## Rattus norvegicus Ret, Proto-oncogene tyrosine-protein kinase receptor Ret [G3V9H8]

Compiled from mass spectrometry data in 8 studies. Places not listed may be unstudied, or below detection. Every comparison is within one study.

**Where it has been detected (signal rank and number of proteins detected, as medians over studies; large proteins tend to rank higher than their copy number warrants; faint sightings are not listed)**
spinal cord: no. 2800 of 5500 (4 studies, 2100 to 3900)
trigeminal ganglion: no. 3100 of 4800 (1 study)
cultured neuronal cells: no. 3800 of 6300 (1 study)

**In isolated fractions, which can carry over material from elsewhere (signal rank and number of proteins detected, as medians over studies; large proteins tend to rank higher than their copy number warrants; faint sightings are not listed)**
cultured neuronal cells, culture medium: no. 770 of 2900 (1 study)

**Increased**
hippocampus of 8.5-month-old male rats; NHE6 knockout vs wild type: 1.4-fold (n=7)
secreted proteins in the culture medium of rat PC12 cells; VAMP7 knockout vs wild type: 4-fold (n=3)